# Behenic acid

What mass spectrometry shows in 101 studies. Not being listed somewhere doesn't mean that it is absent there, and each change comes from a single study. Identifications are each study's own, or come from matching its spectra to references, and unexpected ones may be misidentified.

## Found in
- blood plasma (Homo sapiens) [13 studies]
- blood serum (Mus musculus) [9 studies]
- blood serum (Homo sapiens) [8 studies]
- liver (Mus musculus) [5 studies]
- hippocampus (Mus musculus) [3 studies]
- blood (Homo sapiens) [2 studies]
- feces (Homo sapiens) [2 studies]
- kidney (Mus musculus) [2 studies]
- blood plasma (Mus musculus) [2 studies]
- cecal contents (Mus musculus) [2 studies]
- basal ganglia (Mus musculus) [2 studies]
- cerebellum (Mus musculus) [2 studies]
- cerebral cortex (Mus musculus) [2 studies]
- hypothalamus (Mus musculus) [2 studies]
- medulla (Mus musculus) [2 studies]
- midbrain (Mus musculus) [2 studies]
- olfactory bulb (Mus musculus) [2 studies]
- pons (Mus musculus) [2 studies]
- thalamus (Mus musculus) [2 studies]
- heart (Mus musculus) [2 studies]
- blood plasma (Rattus norvegicus) [2 studies]
- cultured cells (Acinetobacter johnsonii) [1 study]
- cultured cells (Acinetobacter radioresistens) [1 study]
- eggs (Aedes albopictus) [1 study]
- blood serum (Bos indicus) [1 study]
- skeletal muscle (Bos taurus) [1 study]
- blood plasma (Bos taurus) [1 study]
- uterine fluid (Bos taurus) [1 study]
- whole animal (Caenorhabditis elegans) [1 study]
- duodenum (Canis lupus familiaris) [1 study]
- ileum (Canis lupus familiaris) [1 study]
- colon (Canis lupus familiaris) [1 study]
- rectum (Canis lupus familiaris) [1 study]
- mother bulb (Corydalis yanhusuo) [1 study]
- son bulb (Corydalis yanhusuo) [1 study]
- fruit (Eriobotrya japonica) [1 study]
- colonized wood (Exidia glandulosa with Fagus sylvatica) [1 study]
- feces (Felis catus) [1 study]
- breast (Homo sapiens) [1 study]
- MDA-MB-468 cells (Homo sapiens) [1 study]
- cerebrospinal fluid (Homo sapiens) [1 study]
- scalp (Homo sapiens) [1 study]
- saliva (Homo sapiens) [1 study]
- keratinocytes (Homo sapiens) [1 study]
- sputum (Homo sapiens) [1 study]
- pancreatic cyst fluid (Homo sapiens) [1 study]
- fibroblasts (Homo sapiens) [1 study]
- BeWo cells (Homo sapiens) [1 study]
- induced neurons (Homo sapiens) [1 study]
- muscle (Homo sapiens) [1 study]
- PC-3 cells (Homo sapiens) [1 study]
- K562 cells (Homo sapiens) [1 study]
- foreskin (Homo sapiens) [1 study]
- jejunum lumen (Homo sapiens) [1 study]
- liver (Homo sapiens) [1 study]
- intestinal lumen (Homo sapiens) [1 study]
- stool (Homo sapiens) [1 study]
- cerebellum (Homo sapiens) [1 study]
- inferior temporal gyrus (Homo sapiens) [1 study]
- colorectal cancer cells (Homo sapiens) [1 study]
- colorectal tumor (Homo sapiens) [1 study]
- juvenile whole animal (Metacarcinus magister) [1 study]
- whole animal (Metacarcinus magister) [1 study]
- blood plasma (Mirounga angustirostris) [1 study]
- colonized wood (Mucidula mucida with Fagus sylvatica) [1 study]
- RAW264.7 cells (Mus musculus) [1 study]
- lung (Mus musculus) [1 study]
- NIH-3T3 cells (Mus musculus) [1 study]
- glioblastoma neurospheres (Mus musculus) [1 study]
- placenta (Mus musculus) [1 study]
- heart left ventricle (Mus musculus) [1 study]
- cecal contents (Mus musculus with Clostridioides difficile) [1 study]
- bone marrow-derived macrophages (Mus musculus) [1 study]
- small intestine contents (Mus musculus) [1 study]
- cecal contents (Mus musculus with Clostridium sporogenes) [1 study]
- feces (Mus musculus with Clostridium sporogenes) [1 study]
- urine (Mus musculus) [1 study]
- cecal contents (Mus musculus with Bacteroides thetaiotaomicron with Clostridium sporogenes with Escherichia coli) [1 study]
- cecal contents (Mus musculus with Bacteroides thetaiotaomicron with Clostridium sporogenes with Escherichia coli with Clostridioides difficile) [1 study]
- skeletal muscle (Mus musculus) [1 study]
- brainstem (Mus musculus) [1 study]
- feces (Mus musculus) [1 study]
- cecal contents (Mus musculus with Tritrichomonas musculis) [1 study]
- cecum (Mus musculus) [1 study]
- cecum (Mus musculus with Tritrichomonas musculis) [1 study]
- blood serum (Mus musculus with Tritrichomonas musculis) [1 study]
- MC38 tumor (Mus musculus) [1 study]
- leaf (Panicum maximum) [1 study]
- fruit (Prunus armeniaca) [1 study]
- brain (Rattus norvegicus) [1 study]
- duodenum (Rattus norvegicus) [1 study]
- ileum (Rattus norvegicus) [1 study]
- placenta (Rattus norvegicus) [1 study]
- amniotic fluid (Rattus norvegicus) [1 study]
- liver (Rattus norvegicus) [1 study]
- cultured cells (Staphylococcus aureus) [1 study]
- feces (Sus scrofa) [1 study]
- feces (Sus scrofa with Escherichia coli) [1 study]
- blood plasma (Tamiasciurus hudsonicus) [1 study]
- root (Thesium chinense) [1 study]
- haustorium (Thesium chinense) [1 study]
- cultured cells (Trypanosoma brucei brucei) [1 study]
- wine (Vitis vinifera) [1 study]
- anther (Zea mays) [1 study]
- feces (microbial community with Canis lupus familiaris) [1 study]

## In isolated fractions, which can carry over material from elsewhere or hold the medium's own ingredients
- egg, lipid extract (Apis mellifera) [1 study]
- cultured cells, culture medium (Escherichia coli) [1 study]

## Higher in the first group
- enr1 mutant vs wild type, in anthers of maize inbred line Zheng58 at pollen maturity, total fatty acid extract: 1.9× (n=3)
- Snell dwarf vs normal, in plasma of fasted young adult female mice of the Snell line: 3.2× (n=8)
- immediately after race walk vs before race walk, in serum of male student race-walking athletes: 1.6× (n=19)
- 30 h after C. difficile challenge vs before challenge, in cecal content of cefoperazone-treated adult C57BL/6 mice: 1.8× (n=7)
- mid-June vs mid-May collection, in eggs laid by honey bee queens in field colonies of apiary 1: 4.1× (n=6)
- mid-June vs mid-May collection, in eggs laid by honey bee queens in field colonies of apiary 2: 2.4× (n=9)
- Ldlr knockout vs wild type, both on normal diet, in thioglycollate-elicited peritoneal macrophages of male mice: 1.8× (n=9)
- Ldlr knockout vs wild type, both on high cholesterol/high fat diet, in thioglycollate-elicited peritoneal macrophages of male mice: 1.8× (n=9)

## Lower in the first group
- high-dose TP-252 vs control diet, in blood plasma of male F344 Pirc rats: 1.7× (n=7)
- VISA mutant 2 vs parent strain MM66, in cells of Staphylococcus aureus hVISA strain MM66: 1.7× (n=3)
- day 6 vs day -1 in sham-dosed controls, in feces of weaned piglets: 5.8× (n=4)

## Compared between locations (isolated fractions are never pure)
- cerebellum vs cerebral cortex, both 16 weeks old, in Mus musculus: 1.5× lower (n=16)
- son bulb vs mother bulb, expansion period, in Corydalis yanhusuo: 2× lower (n=3)